ttr-18 (TransThyretin-Related family domain), Caenorhabditis elegans [Q17473]

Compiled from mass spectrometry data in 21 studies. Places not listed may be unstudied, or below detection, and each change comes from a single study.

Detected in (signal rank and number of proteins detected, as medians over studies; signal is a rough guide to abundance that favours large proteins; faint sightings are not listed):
• dauer larva	rank 360 of 3100 (1 study)
• whole body	rank 900 of 5100 (4 studies, 480 to 1300)
• young adult	rank 1000 of 4900 (1 study)
• larva	rank 890 of 3300 (1 study)
• whole animal	rank 1200 of 5000 (3 studies, 1100 to 1300)
• whole organism	rank 1000 of 3800 (7 studies, 400 to 1700)
• L4 larva	rank 820 of 1700 (1 study)
• adult worm	rank 950 of 2100 (1 study)
• gonad	rank 1600 of 2700 (1 study)

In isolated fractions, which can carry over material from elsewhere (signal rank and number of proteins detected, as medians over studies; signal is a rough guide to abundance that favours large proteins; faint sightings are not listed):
• whole-animal lysate, soluble fraction	rank 1100 of 4000 (1 study)

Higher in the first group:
• adult day 10 vs adult day 1, in single whole adult Caenorhabditis elegans worms: 3.8× (n=10)
• adult day 5 vs adult day 1, in single whole adult Caenorhabditis elegans worms: 2.9× (n=11)
• UV-B (60 mJ/cm2, 6 h) vs mock treatment, in whole L1 larvae of Caenorhabditis elegans lin-52(n771) mutants: 1.6× (n=5)
• GCN1 mutant vs wild type, young, in polysome fraction of Caenorhabditis elegans: 1.8× (n=3)
• day 6 vs day 0, wild type, in insoluble protein aggregates from Caenorhabditis elegans: 4.7× (n=3)
• added Sip1 vs no added chaperone, in insoluble fraction of lysate from non-synchronized hsp-17 deletion Caenorhabditis elegans heated at 37 °C: 3.4× (n=4)
• day 15 vs day 1 of adulthood, wild type, in whole adult C. elegans worms: 2.6× (n=4)
• adult day 12 vs adult day 2, both control RNAi, in whole adult Caenorhabditis elegans worms fed E. coli HT115: 1.7× (n=5)

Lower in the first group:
• L3 larvae (exiting dauer) vs dauer larvae, in whole daf-2(e1370) mutant Caenorhabditis elegans larvae: 4.8× (n=3)
• rpn-6 RNAi vs empty vector RNAi, in whole day 5 adult Caenorhabditis elegans worms: quantified only in Vector RNAi (n=3)